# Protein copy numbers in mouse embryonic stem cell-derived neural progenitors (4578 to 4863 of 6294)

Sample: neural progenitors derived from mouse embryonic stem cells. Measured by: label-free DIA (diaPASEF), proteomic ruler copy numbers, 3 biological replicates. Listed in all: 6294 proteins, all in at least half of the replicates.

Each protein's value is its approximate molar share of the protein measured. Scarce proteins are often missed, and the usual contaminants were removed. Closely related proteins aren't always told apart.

• Erbin (Erbin): 11 ppm
• Sodium- and chloride-dependent taurine transporter (Slc6a6): 11 ppm
• Fidgetin-like protein 1 (Fignl1): 11 ppm
• Caspase activity and apoptosis inhibitor 1 (Caap1): 11 ppm
• Microtubule-associated protein 2 (Map2): 11 ppm
• Carbonic anhydrase 13 (Ca13): 11 ppm
• Eukaryotic translation initiation factor 4E type 3 (Eif4e3): 11 ppm
• Phosphatidylglycerophosphatase and protein-tyrosine phosphatase 1 (Ptpmt1): 11 ppm
• Repulsive guidance molecule A (Rgma): 11 ppm
• Selenocysteine insertion sequence-binding protein 2 (Secisbp2): 11 ppm
• Vacuolar protein sorting-associated protein 53 homolog (Vps53): 11 ppm
• Zinc finger and BTB domain-containing 16 (Zbtb16): 11 ppm
• NAD(+) hydrolase SARM1 (Sarm1): 11 ppm
• SH3 domain-binding protein 4 (Sh3bp4): 11 ppm
• RIKEN cDNA 2700097O09 gene (2700097O09Rik): 11 ppm
• Cytosolic endo-beta-N-acetylglucosaminidase (Engase): 11 ppm
• ATP-binding cassette sub-family B member 10, mitochondrial (Abcb10): 11 ppm
• Splicing factor Cactin (Cactin): 11 ppm
• Protein GPR107 (Gpr107): 11 ppm
• Chromodomain-helicase-DNA-binding protein 1-like (Chd1l): 11 ppm
• Syntaxin-binding protein 2 (Stxbp2): 11 ppm
• GPI-anchor transamidase component PIGT (Pigt): 11 ppm
• mRNA (2'-O-methyladenosine-N(6)-)-methyltransferase (Pcif1): 11 ppm
• Cyclin-L2 (Ccnl2): 11 ppm
• Slit homolog 1 protein (Slit1): 11 ppm
• Kinesin-like protein KIF20A (Kif20a): 11 ppm
• Zinc finger CCCH domain-containing protein 8 (Zc3h8): 11 ppm
• Putative RNA-binding protein 15B (Rbm15b): 11 ppm
• Myosin phosphatase Rho-interacting protein (Mprip): 11 ppm
• tRNA (32-2'-O)-methyltransferase regulator THADA (Thada): 11 ppm
• Nucleolus and neural progenitor protein (Nepro): 11 ppm
• Peripheral plasma membrane protein CASK (Cask): 11 ppm
• General transcription and DNA repair factor IIH helicase subunit XPD (Ercc2): 11 ppm
• PMS1 homolog 1, mismatch repair system component (Pms1): 11 ppm
• Protein arginine methyltransferase NDUFAF7, mitochondrial (Ndufaf7): 11 ppm
• Protein Wiz (Wiz): 11 ppm
• Hexokinase-1 (Hk1): 11 ppm
• Chromosome transmission fidelity protein 18 homolog (Chtf18): 11 ppm
• SWI/SNF-related matrix-associated actin-dependent regulator of chromatin subfamily A-like protein 1 (Smarcal1): 11 ppm
• RAS protein activator-like 2 (Rasal2): 11 ppm
• Integrator complex subunit 2 (Ints2): 11 ppm
• CUE domain-containing protein 1 (Cuedc1): 11 ppm
• tRNA wybutosine-synthesizing protein 5 (Tyw5): 11 ppm
• Tyrosine-protein phosphatase non-receptor type 23 (Ptpn23): 11 ppm
• Integrator complex subunit 6 (Ints6): 11 ppm
• Neutral amino acid transporter B(0) (Slc1a5): 11 ppm
• O-phosphoseryl-tRNA(Sec) selenium transferase (Sepsecs): 11 ppm
• Protein FAN (Nsmaf): 11 ppm
• Breast cancer anti-estrogen resistance protein 1 (Bcar1): 11 ppm
• Arginine/serine-rich protein PNISR (Pnisr): 11 ppm
• FAST kinase domain-containing protein 2, mitochondrial (Fastkd2): 11 ppm
• Transcription factor 12 (Tcf12): 11 ppm
• Chromodomain-helicase-DNA-binding protein 1 (Chd1): 10 ppm
• Tyrosine-protein kinase Fyn (Fyn): 10 ppm
• Ribosome quality control complex subunit TCF25 (Tcf25): 10 ppm
• Transmembrane 9 superfamily member 1 (Tm9sf1): 10 ppm
• Cytospin-A (Specc1l): 10 ppm
• Mitochondrial fission regulator 1 (Mtfr1): 10 ppm
• Inactive glycosyltransferase 25 family member 3 (Cercam): 10 ppm
• 40-kDa huntingtin-associated protein (F8a1): 10 ppm
• Intron Large complex component GCFC2 (Gcfc2): 10 ppm
• GTP-binding protein 10 (Gtpbp10): 10 ppm
• Signal transducer and activator of transcription 5B (Stat5b): 10 ppm
• Exocyst complex component 8 (Exoc8): 10 ppm
• Centromere protein C (Cenpc): 10 ppm
• Sphingosine kinase 2 (Sphk2): 10 ppm
• RNA polymerase II elongation factor ELL (Ell): 10 ppm
• Mediator of RNA polymerase II transcription subunit 24 (Med24): 10 ppm
• Ubiquinone biosynthesis monooxygenase COQ6, mitochondrial (Coq6): 10 ppm
• Zinc finger MYM-type protein 4 (Zmym4): 10 ppm
• Protein phosphatase 1D (Ppm1d): 10 ppm
• Probable cysteine--tRNA ligase, mitochondrial (Cars2): 10 ppm
• Endoplasmic reticulum transmembrane helix translocase (Atp13a1): 10 ppm
• RNA-binding protein Nova-2 (Nova2): 10 ppm
• Rhophilin-2 (Rhpn2): 10 ppm
• A-kinase anchor protein 1, mitochondrial (Akap1): 10 ppm
• Protein-L-isoaspartate O-methyltransferase domain-containing protein 2 (Pcmtd2): 10 ppm
• G protein-coupled receptor associated sorting protein 3 (Gprasp3): 10 ppm
• RING finger and CHY zinc finger domain-containing protein 1 (Rchy1): 10 ppm
• Probable RNA-binding protein 19 (Rbm19): 10 ppm
• Leukocyte receptor cluster member 8 homolog (Leng8): 10 ppm
• Sperm-associated antigen 5 (Spag5): 10 ppm
• Centrosomal protein of 41 kDa (Cep41): 10 ppm
• HMG box domain-containing 4 (Hmgxb4): 10 ppm
• Glycerol kinase (Gk): 10 ppm
• Sal-like protein 1 (Sall1): 10 ppm
• Leucine-rich repeat-containing protein 75A (Lrrc75a): 10 ppm
• Transmembrane and coiled-coil domain-containing protein 6 (Tmco6): 10 ppm
• Glutathione peroxidase 7 (Gpx7): 10 ppm
• F-box/WD repeat-containing protein 11 (Fbxw11): 10 ppm
• Golgi integral membrane protein 4 (Golim4): 10 ppm
• Integrator complex subunit 5 (Ints5): 10 ppm
• ATP-dependent DNA helicase Q1 (Recql): 10 ppm
• Transcription initiation factor TFIID subunit 5 (Taf5): 10 ppm
• Ufm1-specific protease 2 (Ufsp2): 10 ppm
• Histidine--tRNA ligase, mitochondrial (Hars2): 10 ppm
• Protein FRA10AC1 homolog (Fra10ac1): 10 ppm
• Hypermethylated in cancer 2 protein (Hic2): 10 ppm
• Rho GTPase-activating protein 19 (Arhgap19): 10 ppm
• Torsin-1A-interacting protein 2 (Tor1aip2): 10 ppm
• E3 ubiquitin-protein ligase TTC3 (Ttc3): 10 ppm
• Oxysterol-binding protein-related protein 1 (Osbpl1a): 10 ppm
• Vasculin (Gpbp1): 10 ppm
• Torsin-1B (Tor1b): 10 ppm
• Disintegrin and metalloproteinase domain-containing protein 17 (Adam17): 10 ppm
• Kinesin-like protein KIF23 (Kif23): 10 ppm
• Prelamin-A/C (Lmna): 10 ppm
• Inner centromere protein (Incenp): 10 ppm
• BAR/IMD domain-containing adapter protein 2-like 1 (Baiap2l1): 10 ppm
• Cytosolic iron-sulfur assembly component 3 (Ciao3): 10 ppm
• PALM2-AKAP2 fusion protein (Pakap): 10 ppm
• Kelch repeat and BTB domain-containing protein 4 (Kbtbd4): 10 ppm
• Arginyl-tRNA--protein transferase 1 (Ate1): 10 ppm
• Golgin subfamily A member 5 (Golga5): 10 ppm
• pre-mRNA 3' end processing protein WDR33 (Wdr33): 10 ppm
• Transcriptional enhancer factor TEF-4 (Tead2): 10 ppm
• TATA box-binding protein-associated factor RNA polymerase I subunit A (Taf1a): 10 ppm
• Palmitoyltransferase ZDHHC3 (Zdhhc3): 10 ppm
• Kynurenine--oxoglutarate transaminase 1 (Kyat1): 10 ppm
• SLIT-ROBO Rho GTPase-activating protein 2 (Srgap2): 10 ppm
• Intraflagellar transport protein 74 homolog (Ift74): 10 ppm
• Annexin A11 (Anxa11): 10 ppm
• Serine/threonine-protein kinase tousled-like 1 (Tlk1): 10 ppm
• Death-associated protein kinase 3 (Dapk3): 10 ppm
• LIM domain kinase 2 (Limk2): 10 ppm
• Zinc finger protein 638 (Zfp638): 10 ppm
• Glypican-4 (Gpc4): 10 ppm
• RNA helicase (Dhx35): 10 ppm
• G2 and S phase-expressed protein 1 (Gtse1): 10 ppm
• Phosphatidylserine synthase 2 (Ptdss2): 10 ppm
• Zinc finger protein 281 (Znf281): 10 ppm
• Integrator complex subunit 15 (Ints15): 10 ppm
• Cyclin-dependent kinase 8 (Cdk8): 10 ppm
• Ceramide synthase 4 (Cers4): 10 ppm
• Transcriptional adaptor 2B (Tada2b): 10 ppm
• Protein kintoun (Dnaaf2): 10 ppm
• Phenylalanine--tRNA ligase, mitochondrial (Fars2): 10 ppm
• Potassium channel tetramerisation domain-containing 17 (Kctd17): 10 ppm
• Calmodulin-regulated spectrin-associated protein 2 (Camsap2): 10 ppm
• Divergent protein kinase domain 2A (Dipk2a): 9.9 ppm
• Glutathione peroxidase 3 (Gpx3): 9.9 ppm
• Mastermind-like protein 1 (Maml1): 9.9 ppm
• Choline kinase alpha (Chka): 9.9 ppm
• Holliday junction recognition protein (Hjurp): 9.9 ppm
• SWI/SNF complex subunit SMARCC2 (Smarcc2): 9.9 ppm
• Cell cycle control protein 50A (Tmem30a): 9.9 ppm
• Guanine nucleotide-binding protein subunit alpha-12 (Gna12): 9.9 ppm
• Chromodomain-helicase-DNA-binding protein 2 (Chd2/Chd1): 9.9 ppm
• Neuronal cell adhesion molecule (Nrcam): 9.9 ppm
• SH2B adapter protein 1 (Sh2b1): 9.9 ppm
• Cell division cycle-associated 7-like protein (Cdca7l): 9.9 ppm
• Pleckstrin homology domain-containing, family A member 5 (Plekha5): 9.9 ppm
• C-Jun-amino-terminal kinase-interacting protein 3 (Mapk8ip3): 9.9 ppm
• Inhibitor of growth protein 2 (Ing2): 9.9 ppm
• Nucleoporin NUP188 (Nup188): 9.8 ppm
• Probable ATP-dependent RNA helicase DDX10 (Ddx10): 9.8 ppm
• Dual specificity protein kinase TTK (Ttk): 9.8 ppm
• Phosphatidylinositol 5-phosphate 4-kinase type-2 gamma (Pip4k2c): 9.8 ppm
• Beta-1,3-galactosyltransferase 6 (B3galt6): 9.8 ppm
• Probable E3 ubiquitin-protein ligase IRF2BPL (Irf2bpl): 9.8 ppm
• AKT-interacting protein (Aktip): 9.8 ppm
• WD repeat-containing protein 11 (Wdr11): 9.8 ppm
• YEATS domain-containing protein 2 (Yeats2): 9.8 ppm
• Protein NEDD1 (Nedd1): 9.8 ppm
• Gem (Nuclear organelle) associated protein 4 (Gemin4): 9.7 ppm
• Pseudouridylate synthase PUS7L (Pus7l): 9.7 ppm
• Lipoyl amidotransferase LIPT1, mitochondrial (Lipt1): 9.7 ppm
• SH3 domain-binding protein 1 (Sh3bp1): 9.7 ppm
• 1-acylglycerol-3-phosphate O-acyltransferase ABHD5 (Abhd5): 9.7 ppm
• Tumor necrosis factor receptor superfamily member 16 (Ngfr): 9.7 ppm
• Protein phosphatase 1E (Ppm1e): 9.7 ppm
• RIKEN cDNA 4933434E20 gene (4933434E20Rik): 9.7 ppm
• Transcription initiation factor TFIID subunit 11 (Taf11): 9.7 ppm
• MAGUK p55 subfamily member 7 (Mpp7): 9.7 ppm
• Protein AAR2 homolog (Aar2): 9.7 ppm
• FERM domain-containing protein 8 (Frmd8): 9.6 ppm
• Prostate tumor-overexpressed gene 1 protein homolog (Ptov1): 9.6 ppm
• Palmitoyltransferase ZDHHC6 (Zdhhc6): 9.6 ppm
• Zinc finger protein 503 (Znf503): 9.6 ppm
• Estradiol 17-beta-dehydrogenase 11 (Hsd17b11): 9.6 ppm
• Hyccin (Fam126a): 9.6 ppm
• Histone lysine demethylase PHF8 (Phf8): 9.6 ppm
• Homeobox protein Nkx-2.2 (Nkx2-2): 9.6 ppm
• Cell division cycle protein 20 homolog (Cdc20): 9.6 ppm
• Ribosomal protein S6 kinase beta-2 (Rps6kb2): 9.6 ppm
• AP-1 complex subunit gamma-like 2 (Ap1g2): 9.5 ppm
• Ephrin type-A receptor 4 (Epha4): 9.5 ppm
• Peptide chain release factor 1-like, mitochondrial (Mtrf1l): 9.5 ppm
• MMS19 nucleotide excision repair protein homolog (Mms19): 9.5 ppm
• Renin receptor (Atp6ap2): 9.5 ppm
• NEDD4-binding protein 1 (N4bp1): 9.5 ppm
• Protein angel homolog 2 (Angel2): 9.5 ppm
• Nitric oxide-associated protein 1 (Noa1): 9.5 ppm
• tRNA-splicing endonuclease subunit Sen2 (Tsen2): 9.5 ppm
• G patch domain-containing protein 2 (Gpatch2): 9.5 ppm
• GA-binding protein subunit beta-2 (Gabpb2): 9.5 ppm
• Fibronectin type-III domain-containing protein 3A (Fndc3a): 9.5 ppm
• Engulfment and cell motility protein 2 (Elmo2): 9.5 ppm
• CBP80/20-dependent translation initiation factor (Ctif): 9.5 ppm
• BCL2/adenovirus E1B 19 kDa protein-interacting protein 2 (Bnip2): 9.5 ppm
• Protein YIF1A (Yif1a): 9.5 ppm
• Kelch-like protein 22 (Klhl22): 9.5 ppm
• Endoplasmic reticulum lectin 1 (Erlec1): 9.5 ppm
• Zinc finger protein 687 (Znf687): 9.5 ppm
• Cullin-7 (Cul7): 9.5 ppm
• Cation-independent mannose-6-phosphate receptor (Igf2r): 9.5 ppm
• Sarcolemmal membrane-associated protein (Slmap): 9.4 ppm
• Zinc finger protein 568 (Znf568): 9.4 ppm
• ATPase family, AAA domain-containing 2B (Atad2b): 9.4 ppm
• CCR4-NOT transcription complex subunit 11 (Cnot11): 9.4 ppm
• BSD domain-containing protein 1 (Bsdc1): 9.4 ppm
• GATA zinc finger domain-containing protein 1 (Gatad1): 9.4 ppm
• Dedicator of cytokinesis protein 6 (Dock6): 9.4 ppm
• Phosphatidylserine lipase ABHD16A (Abhd16a): 9.4 ppm
• Winged helix repair factor 1 (Whr1): 9.4 ppm
• Peroxisome assembly protein 12 (Pex12): 9.4 ppm
• Bromodomain-containing protein 9 (Brd9): 9.4 ppm
• TNF receptor-associated factor 2 (Traf2): 9.4 ppm
• Coiled-coil domain-containing protein 77 (Ccdc77): 9.4 ppm
• Eukaryotic translation initiation factor 4E transporter (Eif4enif1): 9.4 ppm
• Serine/threonine-protein kinase tousled-like 2 (Tlk2): 9.4 ppm
• RNA-binding protein 33 (Rbm33): 9.4 ppm
• Actin-related protein 8 (Actr8): 9.4 ppm
• Cyclin-G-associated kinase (Gak): 9.4 ppm
• Ribosome quality control complex subunit NEMF (Nemf): 9.4 ppm
• Protein C-mannosyl-transferase DPY19L1 (Dpy19l1): 9.4 ppm
• Integrin alpha-V (Itgav): 9.3 ppm
• NAD-dependent protein deacetylase sirtuin-1 (Sirt1): 9.3 ppm
• Inhibitor of nuclear factor kappa-B kinase subunit alpha (Chuk): 9.3 ppm
• Probable E3 ubiquitin-protein ligase DTX3 (Dtx3): 9.3 ppm
• Serine/threonine-protein kinase ATR (Atr): 9.3 ppm
• Muskelin (Mkln1): 9.3 ppm
• Amyloid-beta A4 precursor protein-binding family A member 2 (Apba2): 9.3 ppm
• ATPase WRNIP1 (Wrnip1): 9.3 ppm
• Ubiquitin-protein ligase E3C (Ube3c): 9.3 ppm
• GDP-Man:Man(3)GlcNAc(2)-PP-Dol alpha-1,2-mannosyltransferase (Alg11): 9.3 ppm
• Transducin-like enhancer protein 1 (Tle1/Tle4): 9.3 ppm
• Serine/threonine-protein kinase 38-like (Stk38l): 9.2 ppm
• Regulatory-associated protein of mTOR (Rptor): 9.2 ppm
• Adenylosuccinate synthetase isozyme 1 (Adss1): 9.2 ppm
• Protein FAM234A (Fam234a): 9.2 ppm
• Trans-1,2-dihydrobenzene-1,2-diol dehydrogenase (Dhdh): 9.2 ppm
• Adenylyl cyclase-associated protein 2 (Cap2): 9.2 ppm
• Proteasome activator complex subunit 4 (Psme4): 9.2 ppm
• DNA-directed RNA polymerase III subunit RPC4 (Polr3d): 9.2 ppm
• Cell cycle checkpoint control protein RAD9A (Rad9a): 9.2 ppm
• PAX3- and PAX7-binding protein 1 (Paxbp1): 9.2 ppm
• Alpha-1,6-mannosyl-glycoprotein 2-beta-N-acetylglucosaminyltransferase (Mgat2): 9.2 ppm
• Mid1-interacting protein 1 (Mid1ip1): 9.2 ppm
• Chromodomain Y-like protein 2 (Cdyl2): 9.2 ppm
• Protein bicaudal D homolog 2 (Bicd2): 9.2 ppm
• RNA-binding region-containing protein 3 (Rnpc3): 9.2 ppm
• Protein HIRA (Hira): 9.2 ppm
• Amyloid-beta precursor protein (App): 9.2 ppm
• DNA mismatch repair protein Msh3 (Msh3): 9.2 ppm
• Microspherule protein 1 (Mcrs1): 9.2 ppm
• Dual specificity mitogen-activated protein kinase kinase 3 (Map2k3): 9.2 ppm
• Mitogen-activated protein kinase kinase kinase 4 (Map3k4): 9.2 ppm
• Cyclin-T1 (Ccnt1): 9.2 ppm
• E3 ubiquitin-protein ligase DTX4 (Dtx4): 9.2 ppm
• Transcription termination factor 2, mitochondrial (Mterf2): 9.2 ppm
• Retinoic acid receptor RXR-beta (Rxrb): 9.1 ppm
• Tight junction-associated protein 1 (Tjap1): 9.1 ppm
• Probable aminopeptidase NPEPL1 (Npepl1): 9.1 ppm
• Extended synaptotagmin-1 (Esyt1): 9.1 ppm
• Transcription factor p65 (Rela): 9.1 ppm
• Protogenin (Prtg): 9.1 ppm
• PRKCA-binding protein (Pick1): 9.1 ppm
• Protein KRI1 homolog (Kri1): 9.1 ppm
• Eukaryotic translation initiation factor 4 gamma 3 (Eif4g3): 9.1 ppm
• Peroxisomal membrane protein PEX13 (Pex13): 9.1 ppm
• Exonuclease 3'-5' domain-containing protein 2 (Exd2): 9.1 ppm
• Putative deoxyribonuclease TATDN3 (Tatdn3): 9.1 ppm
• Zinc transporter ZIP6 (Slc39a6): 9.1 ppm
• Pleckstrin homology domain-containing family A member 1 (Plekha1): 9.1 ppm
• AT-rich interactive domain-containing protein 2 (Arid2): 9.1 ppm
• F-box and WD-40 domain protein 9 (Fbxw9): 9.1 ppm
• tRNA (carboxymethyluridine(34)-5-O)-methyltransferase ALKBH8 (Alkbh8): 9.1 ppm
• Integrator complex assembly factor BRAT1 (Brat1): 9 ppm
• Actin-related protein 5 (Actr5): 9 ppm
• Armadillo-like helical domain-containing protein 3 (Armh3): 9 ppm
• Solute carrier family 12 member 7 (Slc12a7): 9 ppm
• E3 ubiquitin-protein ligase ZFP91 (Zfp91): 9 ppm
• Lipolysis-stimulated lipoprotein receptor (Lsr): 9 ppm
• E3 ubiquitin-protein ligase RLIM (Rlim): 9 ppm
• B-TFIID TATA-box-binding protein-associated factor 1 (Btaf1): 9 ppm